== Soluble proteome of Bacillus subtilis 168 grown in LB, summed across size-exclusion fractions (1 to 209 of 1675) ==

Bacillus subtilis strain 168 cells were grown in LB broth to exponential phase without crosslinker and lysed. The soluble proteome, cleared by ultracentrifugation, was concentrated and separated by size-exclusion chromatography. Each fraction was analysed by label-free mass spectrometry, and the signal summed over all fractions gives an estimate of each protein's share of the soluble material. The fractionation was designed to find protein complexes by their co-elution.

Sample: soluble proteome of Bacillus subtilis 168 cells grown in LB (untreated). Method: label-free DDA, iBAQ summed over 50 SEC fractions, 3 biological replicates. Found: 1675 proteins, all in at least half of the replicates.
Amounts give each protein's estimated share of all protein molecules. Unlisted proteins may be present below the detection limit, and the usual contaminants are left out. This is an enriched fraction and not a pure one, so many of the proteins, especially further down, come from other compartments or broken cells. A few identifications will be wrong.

tuf (Elongation factor Tu) [P33166]: 3.2%; rplL (Large ribosomal subunit protein bL12) [P02394]: 2.7%; gapA (Glyceraldehyde-3-phosphate dehydrogenase 1) [P09124]: 2.6%; hbs (DNA-binding protein HU 1) [P08821]: 2.4%; fbaA (Probable fructose-bisphosphate aldolase) [P13243]: 2.3%; fusA (Elongation factor G) [P80868]: 2.2%; tsf (Elongation factor Ts) [P80700]: 1.8%; ahpC (Alkyl hydroperoxide reductase C) [P80239]: 1.3%; pdhD (Dihydrolipoyl dehydrogenase) [P21880]: 1.2%; rpsB (Small ribosomal subunit protein uS2) [P21464]: 1.2%; eno (Enolase) [P37869]: 1.2%; abrB (Transition state regulatory protein AbrB) [P08874]: 1.1%; mdh (Malate dehydrogenase) [P49814]: 1%.
groES (Co-chaperonin GroES) [P28599]: 0.98%; pta (Phosphate acetyltransferase) [P39646]: 0.97%; tpiA (Triosephosphate isomerase) [P27876]: 0.95%; rpsI (Small ribosomal subunit protein uS9) [P21470]: 0.88%; groEL (Chaperonin GroEL) [P28598]: 0.85%; rpsG (Small ribosomal subunit protein uS7) [P21469]: 0.78%; rpsP (Small ribosomal subunit protein bS16) [P21474]: 0.77%; icd (Isocitrate dehydrogenase [NADP]) [P39126]: 0.76%; tig (Trigger factor) [P80698]: 0.76%; sodA (Superoxide dismutase [Mn]) [P54375]: 0.73%; rpsM (Small ribosomal subunit protein uS13) [P20282]: 0.71%; tal (Transaldolase) [P19669]: 0.67%; pgk (Phosphoglycerate kinase) [P40924]: 0.62%.
rpmC (Large ribosomal subunit protein uL29) [P12873]: 0.61%; ndk (Nucleoside diphosphate kinase) [P31103]: 0.59%; pyk (Pyruvate kinase) [P80885]: 0.59%; rpsL (Small ribosomal subunit protein uS12) [P21472]: 0.59%; rpsJ (Small ribosomal subunit protein uS10) [P21471]: 0.59%; pdhB (Pyruvate dehydrogenase E1 component subunit beta) [P21882]: 0.54%; rpoA (DNA-directed RNA polymerase subunit alpha) [P20429]: 0.53%; rplJ (Large ribosomal subunit protein uL10) [P42923]: 0.52%; bipA (Large ribosomal subunit assembly factor BipA) [O07631]: 0.52%; pdhA (Pyruvate dehydrogenase E1 component subunit alpha) [P21881]: 0.51%; ptsI (Phosphoenolpyruvate-protein phosphotransferase) [P08838]: 0.5%; rpsE (Small ribosomal subunit protein uS5) [P21467]: 0.5%; rplA (Large ribosomal subunit protein uL1) [Q06797]: 0.5%.
tkt (Transketolase) [P45694]: 0.5%; rpmJ (Large ribosomal subunit protein bL36) [P20278]: 0.49%; rplQ (Large ribosomal subunit protein bL17) [P20277]: 0.49%; glpK (Glycerol kinase) [P18157]: 0.49%; hprT (Hypoxanthine-guanine phosphoribosyltransferase) [P37472]: 0.49%; dapH (2,3,4,5-tetrahydropyridine-2,6-dicarboxylate N-acetyltransferase) [O34981]: 0.48%; dnaK (Chaperone protein DnaK) [P17820]: 0.46%; rplE (Large ribosomal subunit protein uL5) [P12877]: 0.44%; metK (S-adenosylmethionine synthase) [P54419]: 0.44%; rpsT (Small ribosomal subunit protein bS20) [P21477]: 0.43%; rpsR (Small ribosomal subunit protein bS18) [P21475]: 0.43%; rpsH (Small ribosomal subunit protein uS8) [P12879]: 0.42%; rplV (Large ribosomal subunit protein uL22) [P42060]: 0.41%.
gndA (6-phosphogluconate dehydrogenase, NADP(+)-dependent, decarboxylating) [P80859]: 0.41%; ansA (L-asparaginase 1) [P26900]: 0.4%; pdhC (Dihydrolipoyllysine-residue acetyltransferase component of pyruvate dehydrogenase complex) [P21883]: 0.39%; abh (Putative transition state regulator Abh) [P39758]: 0.39%; guaA (GMP synthase [glutamine-hydrolyzing]) [P29727]: 0.39%; yceD (General stress protein 16U) [P80875]: 0.39%; rpsF (Small ribosomal subunit protein bS6) [P21468]: 0.39%; rpsO (Small ribosomal subunit protein uS15) [P21473]: 0.38%; rbsD (D-ribose pyranase) [P36946]: 0.38%; ppaC (Manganese-dependent inorganic pyrophosphatase) [P37487]: 0.38%; glyA (Serine hydroxymethyltransferase) [P39148]: 0.38%; rpmGA (Large ribosomal subunit protein bL33A) [P56849]: 0.37%; rbsK (Ribokinase) [P36945]: 0.37%.
rplU (Large ribosomal subunit protein bL21) [P26908]: 0.37%; rplB (Large ribosomal subunit protein uL2) [P42919]: 0.37%; rpsD (Small ribosomal subunit protein uS4) [P21466]: 0.37%; sufC (Vegetative protein 296) [P80866]: 0.37%; gpmI (2,3-bisphosphoglycerate-independent phosphoglycerate mutase) [P39773]: 0.36%; yjlC (Uncharacterized protein YjlC) [O34633]: 0.36%; rpsQ (Small ribosomal subunit protein uS17) [P12874]: 0.35%; rplX (Large ribosomal subunit protein uL24) [P0CI78]: 0.35%; sucC (Succinate--CoA ligase [ADP-forming] subunit beta) [P80886]: 0.35%; prs (Ribose-phosphate pyrophosphokinase) [P14193]: 0.34%; codY (Global transcriptional regulator CodY) [P39779]: 0.34%; ansB (Aspartate ammonia-lyase) [P26899]: 0.33%; sufD (Iron-sulfur cluster assembly protein SufD) [O32165]: 0.33%.
rpsK (Small ribosomal subunit protein uS11) [P04969]: 0.33%; rplN (Large ribosomal subunit protein uL14) [P12875]: 0.33%; punA (Purine nucleoside phosphorylase 1) [P46354]: 0.33%; rplR (Large ribosomal subunit protein uL18) [P46899]: 0.32%; rplD (Large ribosomal subunit protein uL4) [P42921]: 0.31%; yjlD (NADH dehydrogenase-like protein YjlD) [P80861]: 0.31%; pgi (Glucose-6-phosphate isomerase) [P80860]: 0.31%; rpsC (Small ribosomal subunit protein uS3) [P21465]: 0.31%; rpsS (Small ribosomal subunit protein uS19) [P21476]: 0.31%; rpmD (Large ribosomal subunit protein uL30) [P19947]: 0.31%; asnS (Asparagine--tRNA ligase) [P39772]: 0.3%; rplF (Large ribosomal subunit protein uL6) [P46898]: 0.3%; glnA (Glutamine synthetase) [P12425]: 0.3%.
rplS (Large ribosomal subunit protein bL19) [O31742]: 0.3%; atpD (ATP synthase subunit beta) [P37809]: 0.3%; rplK (Large ribosomal subunit protein uL11) [Q06796]: 0.29%; odhB (Dihydrolipoyllysine-residue succinyltransferase component of 2-oxoglutarate dehydrogenase complex) [P16263]: 0.29%; rplW (Large ribosomal subunit protein uL23) [P42924]: 0.29%; pdxS (Pyridoxal 5'-phosphate synthase subunit PdxS) [P37527]: 0.28%; yqgA (Cell wall-binding protein YqgA) [P54484]: 0.28%; rplO (Large ribosomal subunit protein uL15) [P19946]: 0.27%; asd (Aspartate-semialdehyde dehydrogenase) [Q04797]: 0.27%; ytsJ (Bifunctional malic/malolactic enzyme) [O34962]: 0.27%; fumC (Fumarate hydratase class II) [P07343]: 0.26%; atpA (ATP synthase subunit alpha) [P37808]: 0.26%; rplT (Large ribosomal subunit protein bL20) [P55873]: 0.26%.
speE (Polyamine aminopropyltransferase) [P70998]: 0.26%; pyrG (CTP synthase) [P13242]: 0.26%; yumC (Ferredoxin--NADP reductase 2) [O05268]: 0.25%; citZ (Citrate synthase 2) [P39120]: 0.25%; aspB (Aspartate aminotransferase) [P53001]: 0.25%; ccpA (Catabolite control protein A) [P25144]: 0.25%; pnp (Polyribonucleotide nucleotidyltransferase) [P50849]: 0.25%; fabI (Enoyl-[acyl-carrier-protein] reductase [NADH] FabI) [P54616]: 0.25%; ypfD (Small ribosomal subunit protein bS1 homolog) [P38494]: 0.25%; sufB (Iron-sulfur cluster assembly protein SufB) [O32162]: 0.25%; pdp (Pyrimidine-nucleoside phosphorylase) [P39142]: 0.24%; rpmI (Large ribosomal subunit protein bL35) [P55874]: 0.24%; rpmA (Large ribosomal subunit protein bL27) [P05657]: 0.24%.
pgcA (Phosphoglucomutase) [P18159]: 0.24%; hag (Flagellin) [P02968]: 0.24%; azoR1 (FMN-dependent NADH:quinone oxidoreductase 1) [O35022]: 0.24%; guaB (Inosine-5'-monophosphate dehydrogenase) [P21879]: 0.24%; citB (Aconitate hydratase A) [P09339]: 0.24%; menB (1,4-dihydroxy-2-naphthoyl-CoA synthase) [P23966]: 0.24%; cysK (Cysteine synthase) [P37887]: 0.24%; rplP (Large ribosomal subunit protein uL16) [P14577]: 0.23%; nusA (Transcription termination/antitermination protein NusA) [P32727]: 0.23%; rpoB (DNA-directed RNA polymerase subunit beta) [P37870]: 0.23%; yoxD (Uncharacterized oxidoreductase YoxD) [P14802]: 0.23%; zwf (Glucose-6-phosphate 1-dehydrogenase) [P54547]: 0.23%; rpmH (Large ribosomal subunit protein bL34) [P05647]: 0.23%.
gatC (Glutamyl-tRNA(Gln) amidotransferase subunit C) [O06492]: 0.23%; glpD (Aerobic glycerol-3-phosphate dehydrogenase) [P18158]: 0.23%; rpoC (DNA-directed RNA polymerase subunit beta') [P37871]: 0.23%; grpE (Protein GrpE) [P15874]: 0.22%; clpX (ATP-dependent Clp protease ATP-binding subunit ClpX) [P50866]: 0.22%; pfkA (ATP-dependent 6-phosphofructokinase) [O34529]: 0.22%; gltX (Glutamate--tRNA ligase) [P22250]: 0.22%; mleA (NAD-dependent malic enzyme 1) [P54572]: 0.21%; aroA (3-phosphoshikimate 1-carboxyvinyltransferase) [P20691]: 0.21%; rplM (Large ribosomal subunit protein uL13) [P70974]: 0.21%; chdC (Coproheme decarboxylase) [P39645]: 0.21%; yheA (UPF0342 protein YheA) [O07542]: 0.21%; ykpA (Uncharacterized ABC transporter ATP-binding protein YkpA) [O31716]: 0.21%.
ahpF (NADH dehydrogenase) [P42974]: 0.2%; argS (Arginine--tRNA ligase) [P46906]: 0.2%; clpP (ATP-dependent Clp protease proteolytic subunit) [P80244]: 0.2%; ytpR (Putative tRNA-binding protein YtpR) [O34943]: 0.2%; deoC (Deoxyribose-phosphate aldolase) [P39121]: 0.19%; nadE (NH(3)-dependent NAD(+) synthetase) [P08164]: 0.19%; rplC (Large ribosomal subunit protein uL3) [P42920]: 0.19%; fabF (3-oxoacyl-[acyl-carrier-protein] synthase 2) [O34340]: 0.19%; gatB (Aspartyl/glutamyl-tRNA(Asn/Gln) amidotransferase subunit B) [O30509]: 0.19%; dapA (4-hydroxy-tetrahydrodipicolinate synthase) [Q04796]: 0.19%; treA (Trehalose-6-phosphate hydrolase) [P39795]: 0.18%; ykuJ (Uncharacterized protein YkuJ) [O34588]: 0.18%; dltA (D-alanine--D-alanyl carrier protein ligase) [P39581]: 0.17%.
rpoZ (DNA-directed RNA polymerase subunit omega) [O35011]: 0.17%; gntZ (6-phosphogluconate dehydrogenase, NAD(+)-dependent, decarboxylating) [P12013]: 0.17%; deoD (Purine nucleoside phosphorylase DeoD-type) [O34925]: 0.16%; leuS (Leucine--tRNA ligase) [P36430]: 0.16%; yugI (General stress protein 13) [P80870]: 0.16%; ddl (D-alanine--D-alanine ligase) [P96612]: 0.16%; thrS (Threonine--tRNA ligase 1) [P18255]: 0.16%; glmM (Phosphoglucosamine mutase) [O34824]: 0.16%; bdhA ((R,R)-butanediol dehydrogenase) [O34788]: 0.16%; rpmB (Large ribosomal subunit protein bL28) [P37807]: 0.16%; yqjE (Uncharacterized protein YqjE) [P54542]: 0.16%; galE (UDP-glucose 4-epimerase) [P55180]: 0.15%; gatA (Glutamyl-tRNA(Gln) amidotransferase subunit A) [O06491]: 0.15%.
spo0M (Sporulation-control protein spo0M) [P71088]: 0.15%; folE (GTP cyclohydrolase 1) [P19465]: 0.15%; lysS (Lysine--tRNA ligase) [P37477]: 0.15%; licH (Probable 6-phospho-beta-glucosidase) [P46320]: 0.15%; ykwC (Uncharacterized oxidoreductase YkwC) [O34948]: 0.14%; ald (Alanine dehydrogenase) [Q08352]: 0.14%; murAA (UDP-N-acetylglucosamine 1-carboxyvinyltransferase 1) [P70965]: 0.14%; ackA (Acetate kinase) [P37877]: 0.14%; purA (Adenylosuccinate synthetase) [P29726]: 0.14%; clpC (Negative regulator of genetic competence ClpC/MecB) [P37571]: 0.14%; odhA (2-oxoglutarate dehydrogenase E1 component) [P23129]: 0.14%; bglA (Aryl-phospho-beta-D-glucosidase BglA) [P42973]: 0.14%; serS (Serine--tRNA ligase) [P37464]: 0.14%.
azoR2 (FMN-dependent NADH:quinone oxidoreductase 2) [O32224]: 0.13%; yugJ (Probable NADH-dependent butanol dehydrogenase 1) [O05239]: 0.13%; rpoE (DNA-directed RNA polymerase subunit delta) [P12464]: 0.13%; greA (Transcription elongation factor GreA) [P80240]: 0.13%; prsA (Foldase protein PrsA) [P24327]: 0.13%; glmS (Glutamine--fructose-6-phosphate aminotransferase [isomerizing]) [P0CI73]: 0.13%; ileS (Isoleucine--tRNA ligase) [Q45477]: 0.13%; prfA (Peptide chain release factor 1) [P45872]: 0.13%; yxeH (Putative phosphatase YxeH) [P54947]: 0.12%; rpmE (Large ribosomal subunit protein bL31) [Q03223]: 0.12%; divIVA (Septum site-determining protein DivIVA) [P71021]: 0.12%; ftsZ (Cell division protein FtsZ) [P17865]: 0.12%; apt (Adenine phosphoribosyltransferase) [O34443]: 0.12%.
pyrH (Uridylate kinase) [O31749]: 0.12%; sigA (RNA polymerase sigma factor SigA) [P06224]: 0.12%; yqiT (Leucine dehydrogenase) [P54531]: 0.12%; ychF (Ribosome-binding ATPase YchF) [P37518]: 0.12%; gtaB (UTP--glucose-1-phosphate uridylyltransferase) [Q05852]: 0.11%; proS (Proline--tRNA ligase) [O31755]: 0.11%; valS (Valine--tRNA ligase) [Q05873]: 0.11%; mreB (Cell shape-determining protein MreB) [Q01465]: 0.11%; hisS (Histidine--tRNA ligase) [O32039]: 0.1%; dps (General stress protein 20U) [P80879]: 0.1%; tyrS1 (Tyrosine--tRNA ligase 1) [P22326]: 0.1%; trxB (Thioredoxin reductase) [P80880]: 0.1%; mbl (Cell shape-determining protein Mbl) [P39751]: 0.1%.
gudB (Cryptic catabolic NAD-specific glutamate dehydrogenase GudB) [P50735]: 0.1%.

The top of the list is dominated by the translation machinery (elongation factors Tu, G and Ts, and many ribosomal proteins) and by glycolytic enzymes such as GapA, FbaA, Eno, TpiA, Pgk and Pyk, as expected for growing bacteria. The nucleoid protein HU and the transition-state regulator AbrB also rank high, as do the E1 alpha and beta subunits of pyruvate dehydrogenase (PdhA, PdhB) and its dihydrolipoyl dehydrogenase (PdhD). Values are each protein's percentage share of the total summed signal, not absolute amounts. Membrane proteins are depleted because only the soluble fraction was kept, and small proteins not held in larger complexes may be under-represented because the lysate was concentrated on a 100 kDa cutoff filter.